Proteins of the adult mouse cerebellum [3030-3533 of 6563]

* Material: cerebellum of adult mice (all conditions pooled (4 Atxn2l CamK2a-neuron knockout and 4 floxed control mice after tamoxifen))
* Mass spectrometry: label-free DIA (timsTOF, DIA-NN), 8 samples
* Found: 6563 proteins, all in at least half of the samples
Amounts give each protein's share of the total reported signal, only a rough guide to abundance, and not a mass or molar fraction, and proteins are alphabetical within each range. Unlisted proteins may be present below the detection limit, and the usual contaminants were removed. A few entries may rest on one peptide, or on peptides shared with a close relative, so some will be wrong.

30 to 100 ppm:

| symbol | protein name |
| --- | --- |
| ABCA5 |  |
| ACSL4 |  |
| ADCY5 |  |
| ADPRS |  |
| ALDH1B1 |  |
| ALDH9A1 |  |
| AMOT |  |
| ARF3 |  |
| ARFGAP2 |  |
| ARFGEF1 |  |
| ARHGAP23 |  |
| ARHGEF9 |  |
| ARIH2 |  |
| ARL6 |  |
| ASH2L |  |
| ATP5MK |  |
| BCAS3 |  |
| BCL2L13 |  |
| BOD1 |  |
| BPNT2 |  |
| BRD3 |  |
| C3 |  |
| CACNA2D3 |  |
| CAMLG |  |
| CARTPT |  |
| CBS |  |
| CDC16 |  |
| CDH11 |  |
| CDK9 |  |
| CLEC2L |  |
| CLPP |  |
| CNOT4 |  |
| COPG1 |  |
| COQ8A |  |
| COX6A1 |  |
| CPEB4 |  |
| CREB1 |  |
| CSAD |  |
| CYTH1 |  |
| DGLUCY |  |
| DHX30 |  |
| DNAJB6 |  |
| DOCK1 |  |
| DPF3 |  |
| EEFSEC |  |
| EIF2B3 |  |
| ENPP4 |  |
| EPN3 |  |
| FAM120C | Constitutive coactivator of PPAR-gamma-like protein 2 isoform X1 |
| FAM50A |  |
| FDXR |  |
| FGD4 |  |
| FLNC |  |
| FXN |  |
| GATM |  |
| GLT1D1 |  |
| HERC4 |  |
| HID1 |  |
| HS1BP3 |  |
| IGLON5 |  |
| IMPDH1 |  |
| INTS3 |  |
| IQSEC3 |  |
| ITPR3 |  |
| IVNS1ABP |  |
| KSR2 |  |
| LINGO1 |  |
| LSM14A |  |
| LSM6 |  |
| LUZP1 |  |
| MCUR1 |  |
| MOBP |  |
| MRPL40 |  |
| MT-CO1 |  |
| MTCL1 |  |
| MTMR9 |  |
| MTURN |  |
| MYG1 |  |
| NANP |  |
| NCLN |  |
| NECAB2 |  |
| NISCH |  |
| NKIRAS1 |  |
| NOP16 |  |
| NRBP2 |  |
| NRDC |  |
| NUDT15 |  |
| NUP35 |  |
| OXNAD1 |  |
| PALD1 |  |
| PCBD1 |  |
| PDE1C |  |
| PHC2 |  |
| PI4K2A |  |
| PPP1R12B |  |
| PPP1R13B |  |
| PTAR1 |  |
| PTGDS |  |
| PTK2B |  |
| PTPRJ |  |
| PTPRN |  |
| RAB11FIP5 |  |
| RAB22A |  |
| RAB3IP |  |
| RIMS2 |  |
| RPL26 |  |
| RPSA |  |
| RTN4IP1 |  |
| SAP30L |  |
| SEC23B |  |
| SLC44A2 |  |
| SLC9A6 |  |
| SNIP1 |  |
| SORCS2 |  |
| SPG7 |  |
| SPRED1 |  |
| STAG2 |  |
| STAT3 |  |
| STRADA |  |
| STX5 |  |
| TANC2 |  |
| TBC1D15 |  |
| TBC1D7 |  |
| THOC1 |  |
| TMED5 |  |
| TMEM87A |  |
| TMTC3 |  |
| TTYH1 |  |
| UMPS |  |
| USP19 |  |
| VEZF1 |  |
| VLDLR |  |
| XRCC1 |  |
| ZBTB7A |  |
| ZC3H15 |  |

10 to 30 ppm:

| gene | description | matched species |
| --- | --- | --- |
| AASS |  |  |
| ABCA1 |  |  |
| ABCA2 |  |  |
| ABCB8 |  |  |
| ABTB3 |  |  |
| ACOT9 |  |  |
| ACSS1 |  |  |
| ADAM9 |  |  |
| AFAP1L2 |  |  |
| AHI1 |  |  |
| AKAP9 |  |  |
| AKT3 |  |  |
| ANKRD13A |  |  |
| AP4B1 |  |  |
| APOD |  |  |
| ARAF |  |  |
| ARF1 |  |  |
| ARHGAP12 |  |  |
| ARHGEF1 |  |  |
| ARHGEF26 |  |  |
| ASTN1 |  |  |
| ATXN10 |  |  |
| BAG4 |  |  |
| BCAR1 |  |  |
| BCAT2 |  |  |
| BET1 |  |  |
| BGN |  |  |
| BICD2 |  |  |
| BLTP2 |  |  |
| BMPR2 |  |  |
| BNIP3 |  |  |
| BPGM |  |  |
| BPTF |  |  |
| BRD4 |  |  |
| C11orf54 |  |  |
| C1orf198 | Chromosome 1 open reading frame 198 | Moschus moschiferus |
| C2CD5 |  |  |
| CACNA1C |  |  |
| CACNA1G |  |  |
| CACNB1 |  |  |
| CACNG7 |  |  |
| CAPN5 |  |  |
| CCDC43 |  |  |
| CCDC90B |  |  |
| CCNT1 |  |  |
| CDC40 |  |  |
| CDKN2AIP |  |  |
| CFAP20 |  |  |
| CFAP418 | Cilia- and flagella-associated protein 418 | Canis lupus |
| CGGBP1 |  |  |
| CHM |  |  |
| CHMP1A |  |  |
| CIAO1 |  |  |
| CIAO2B |  |  |
| CLCN2 |  |  |
| CLIP3 |  |  |
| CLPB |  |  |
| CLPX |  |  |
| CLUH |  |  |
| CMTR1 |  |  |
| CNNM3 |  |  |
| COL18A1 |  |  |
| COLEC12 |  |  |
| COMMD9 |  |  |
| COQ6 |  |  |
| CPSF3 |  |  |
| CRBN |  |  |
| CSNK1A1 |  |  |
| CSRP2 |  |  |
| CTDP1 |  |  |
| CTTNBP2NL |  |  |
| CWC27 |  |  |
| CWF19L1 |  |  |
| CYTH3 |  |  |
| CZIB |  |  |
| DDHD1 |  |  |
| DENND11 |  |  |
| DES |  |  |
| DGKB |  |  |
| DGKH |  |  |
| DGUOK |  |  |
| DIP2A |  |  |
| DSTYK |  |  |
| DUS3L |  |  |
| EBAG9 |  |  |
| ECHDC1 |  |  |
| EGLN1 |  |  |
| EHD2 |  |  |
| EIF2B2 |  |  |
| EMB |  |  |
| EPB41L4B |  |  |
| EPS8 |  |  |
| EVA1A |  |  |
| EXOC6B |  |  |
| EXOSC9 |  |  |
| F8A3 |  |  |
| FAM171A2 | Family with sequence similarity 171 member A2 | Macaca nemestrina |
| FBXL17 |  |  |
| FBXO41 |  |  |
| FCHO2 |  |  |
| FMR1 |  |  |
| FOXO3 |  |  |
| FRMD5 |  |  |
| FUBP3 |  |  |
| FUNDC1 |  |  |
| GABRB3 |  |  |
| GARNL3 |  |  |
| GDAP2 |  |  |
| GGPS1 |  |  |
| GIGYF2 |  |  |
| GIPC1 |  |  |
| GLCCI1 |  |  |
| GNG10 |  |  |
| GNPDA1 |  |  |
| GNPDA2 |  |  |
| GOLGA2 |  |  |
| GORASP2 |  |  |
| GOSR1 |  |  |
| GPC6 |  |  |
| GPCPD1 |  |  |
| GPT |  |  |
| GRAMD4 |  |  |
| GRM8 |  |  |
| GSK3A |  |  |
| GSPT2 |  |  |
| GTF2B |  |  |
| GULP1 |  |  |
| HADH |  |  |
| HDAC8 |  |  |
| HDDC2 |  |  |
| HDGFL2 |  |  |
| HECTD3 |  |  |
| HHATL |  |  |
| HMGB3 |  |  |
| HOOK1 |  |  |
| HSD17B11 |  |  |
| HSPB8 |  |  |
| HYPK |  |  |
| IGF1R |  |  |
| INIP |  |  |
| INSR |  |  |
| INTS1 |  |  |
| INTS12 |  |  |
| IRF2BP1 |  |  |
| IRF2BP2 |  |  |
| ISY1 |  |  |
| JAKMIP2 |  |  |
| JMY |  |  |
| JPT2 |  |  |
| KCNIP3 |  |  |
| KCNQ2 |  |  |
| KCNT1 |  |  |
| KCTD16 |  |  |
| KDSR |  |  |
| KIAA1191 | KIAA1191 isoform 8 | Pongo abelii |
| KIF13B |  |  |
| KIF3C |  |  |
| KIFAP3 |  |  |
| KRT18 |  |  |
| KSR1 |  |  |
| L2HGDH |  |  |
| LAMTOR2 |  |  |
| LEMD2 |  |  |
| LMAN2L |  |  |
| LRBA |  |  |
| LRRC73 |  |  |
| LSM1 |  |  |
| LYSMD2 |  |  |
| LZIC |  |  |
| MAIP1 |  |  |
| MAN2C1 |  |  |
| MAP3K4 |  |  |
| MAP9 |  |  |
| MAPK8IP1 |  |  |
| MARK4 |  |  |
| MCEE |  |  |
| MCTP1 |  |  |
| MED1 |  |  |
| MICALL1 |  |  |
| MPDZ |  |  |
| MRGBP |  |  |
| MRPL19 |  |  |
| MRPL20 |  |  |
| MRPL21 |  |  |
| MRPL3 |  |  |
| MRS2 |  |  |
| MRTFB |  |  |
| MSI1 |  |  |
| MSRA |  |  |
| MTX1 |  |  |
| MVB12B |  |  |
| MYO1C |  |  |
| NBAS |  |  |
| NDUFAF6 |  |  |
| NEK9 |  |  |
| NID2 |  |  |
| NKAP |  |  |
| NMT2 |  |  |
| NOS1AP |  |  |
| NPEPL1 |  |  |
| NTRK3 |  |  |
| NUP43 |  |  |
| NUP54 |  |  |
| NUP85 |  |  |
| NXF1 |  |  |
| OCIAD2 |  |  |
| OCRL |  |  |
| ODR4 |  |  |
| OTUD7B |  |  |
| PABPC3 |  |  |
| PALS1 |  |  |
| PCM1 |  |  |
| PDE2A |  |  |
| PDK1 |  |  |
| PDLIM1 |  |  |
| PDXDC1 |  |  |
| PFKFB2 |  |  |
| PGAM5 |  |  |
| PGM5 |  |  |
| PHACTR2 |  |  |
| PHF14 |  |  |
| PHF24 |  |  |
| PHOSPHO1 |  |  |
| PICK1 |  |  |
| PIGG |  |  |
| PJA2 |  |  |
| PKIA |  |  |
| PLEKHA5 |  |  |
| PLPPR4 |  |  |
| PLRG1 |  |  |
| PNPT1 |  |  |
| POLD1 |  |  |
| POLDIP2 |  |  |
| POLR2C |  |  |
| POP7 |  |  |
| PPIP5K1 |  |  |
| PPM1B |  |  |
| PPP1R10 |  |  |
| PPP2R2D |  |  |
| PPP4R4 |  |  |
| PRCC |  |  |
| PREX2 |  |  |
| PSD |  |  |
| PSMG1 |  |  |
| PTK2 |  |  |
| PTN |  |  |
| PTPN1 |  |  |
| PTPRF |  |  |
| PTPRM |  |  |
| PTPRR |  |  |
| PTPRS |  |  |
| PYCR2 |  |  |
| QRSL1 |  |  |
| RABIF |  |  |
| RAC2 |  |  |
| RALGAPB |  |  |
| RANBP10 |  |  |
| RAPGEF2 |  |  |
| RASAL2 |  |  |
| RASSF2 |  |  |
| RBM45 |  |  |
| RBSN |  |  |
| RCAN2 |  |  |
| RDH13 |  |  |
| REPS2 |  |  |
| RER1 |  |  |
| RFK |  |  |
| RGS10 |  |  |
| RIMOC1 |  |  |
| RNF126 |  |  |
| RNF20 |  |  |
| RNMT |  |  |
| RPS6KB1 |  |  |
| RSRC1 |  |  |
| RSRC2 |  |  |
| RUFY2 |  |  |
| S100a16 | Protein S100 | Cephalopterus ornatus |
| SBNO1 |  |  |
| SCAF8 |  |  |
| SDCBP |  |  |
| SDHAF2 |  |  |
| SEC11C |  |  |
| SEC14L1 |  |  |
| SELENBP1 |  |  |
| SH2B1 |  |  |
| SIN3A |  |  |
| SIPA1L3 |  |  |
| SLC24A3 |  |  |
| SLC25A23 |  |  |
| SLC43A2 |  |  |
| SLTM |  |  |
| SMAD1 |  |  |
| SMIM20 |  |  |
| SMPD1 |  |  |
| SNTB2 |  |  |
| SNX24 |  |  |
| SORCS3 |  |  |
| SORT1 |  |  |
| SP2 |  |  |
| SPAG1 |  |  |
| SPAST |  |  |
| SPCS2 |  |  |
| SPHKAP |  |  |
| SQSTM1 |  |  |
| SRP19 |  |  |
| SSU72 |  |  |
| STAT1 |  |  |
| STAT5B |  |  |
| STK11 |  |  |
| STK25 |  |  |
| STRIP2 |  |  |
| STX8 |  |  |
| SURF4 |  |  |
| SYAP1 |  |  |
| SYT3 |  |  |
| SYT6 |  |  |
| TATDN1 |  |  |
| TBC1D13 |  |  |
| TBCD |  |  |
| THOC2 |  |  |
| TIMM10B |  |  |
| TMCC1 |  |  |
| tmem145 | Transmembrane protein 145 isoform X2 | Carassius auratus |
| Tmem167a | Protein kish | Cricetulus griseus |
| Tmem223 | TM223 protein | Orthonyx spaldingii |
| TMEM63B |  |  |
| TNPO2 |  |  |
| TNRC6B |  |  |
| TNS1 |  |  |
| TNS3 |  |  |
| TP53BP1 |  |  |
| TRAPPC11 |  |  |
| TRIM33 |  |  |
| TRIM46 |  |  |
| TRIP12 |  |  |
| TRMT6 |  |  |
| TRMT61A |  |  |
| TRPC3 |  |  |
| TTC5 |  |  |
| TUBGCP2 |  |  |
| TUBGCP3 |  |  |
| TXNRD1 |  |  |
| UAP1 |  |  |
| UBE2G1 |  |  |
| UBE2L3 |  |  |
| UFSP2 |  |  |
| UNC5C |  |  |
| USP32 |  |  |
| UTP14A |  |  |
| VKORC1 |  |  |
| VPS13D |  |  |
| VPS35L |  |  |
| WDR11 |  |  |
| WDR33 |  |  |
| WDR45 |  |  |
| WDR70 |  |  |
| WFS1 |  |  |
| WIPI2 |  |  |
| WRNIP1 |  |  |
| WWOX |  |  |
| XAB2 |  |  |
| YTHDC2 |  |  |
| ZC3H14 |  |  |
| ZFPM2 |  |  |
| ZFTRAF1 |  |  |
| ZFYVE21 |  |  |
| ZHX1 |  |  |
| ZMAT2 |  |  |
| ZPR1 |  |  |